== TG 12:0_24:0 ==

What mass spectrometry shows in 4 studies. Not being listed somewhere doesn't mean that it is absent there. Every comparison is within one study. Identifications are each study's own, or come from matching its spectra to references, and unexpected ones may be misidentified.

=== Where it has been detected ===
blood plasma (Homo sapiens)	2 studies
blood serum (Homo sapiens)	1 study
bone marrow-derived macrophages (Mus musculus)	1 study

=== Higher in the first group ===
TLR3 ligand (48 h) vs untreated — bone marrow-derived macrophages from male C57BL/6J mice — 1.7x (n=4)
TLR9 ligand (48 h) vs untreated — bone marrow-derived macrophages from male C57BL/6J mice — 2.1x (n=4)
TLR3 ligand (48 h) vs untreated — bone marrow-derived macrophages differentiated in culture from C57BL/6J mice — 2.3x (n=4)
TLR4 ligand (48 h) vs untreated — bone marrow-derived macrophages differentiated in culture from C57BL/6J mice — 3.3x (n=4)
TLR7 ligand (48 h) vs untreated — bone marrow-derived macrophages differentiated in culture from C57BL/6J mice — 3.4x (n=4)
TLR2 ligand (48 h) vs untreated, wild type — bone marrow-derived macrophages from C57BL/6J mice — 2.4x (n=4)
TLR3 ligand (48 h) vs untreated, wild type — bone marrow-derived macrophages from C57BL/6J mice — 2.1x (n=3)
TLR4 ligand (48 h) vs untreated, wild type — bone marrow-derived macrophages from C57BL/6J mice — 2.4x (n=4)
TLR3 ligand (48 h) vs untreated, TRIF knockout — bone marrow-derived macrophages from C57BL/6J mice — 1.6x (n=4)
TLR4 ligand (48 h) vs untreated, TRIF knockout — bone marrow-derived macrophages from C57BL/6J mice — 2.3x (n=3)
TLR3 ligand (48 h) vs untreated — bone marrow-derived macrophages from C57BL/6J mice — 1.9x (n=4)
TLR4 ligand (48 h) vs untreated — bone marrow-derived macrophages from C57BL/6J mice — 2.1x (n=4)
TLR7 ligand (48 h) vs untreated — bone marrow-derived macrophages from C57BL/6J mice — 2.6x (n=4)
TLR9 ligand (48 h) vs untreated — bone marrow-derived macrophages from C57BL/6J mice — 2.1x (n=4)
TLR4 ligand (48 h) vs untreated, in MyD88 knockout — bone marrow-derived macrophages from C57BL/6J mice — 2.2x (n=4)
interferon-beta vs untreated — bone marrow-derived macrophages from C57BL/6J mice, wild-type — 1.8x (n=4)
TLR3 ligand vs untreated — bone marrow-derived macrophages from C57BL/6J mice, wild-type — 1.7x (n=4)
TLR4 ligand vs untreated — bone marrow-derived macrophages from C57BL/6J mice, wild-type — 2.4x (n=4)
TLR4 ligand plus interferon-gamma vs untreated — bone marrow-derived macrophages from C57BL/6J mice, wild-type — 2.2x (n=4)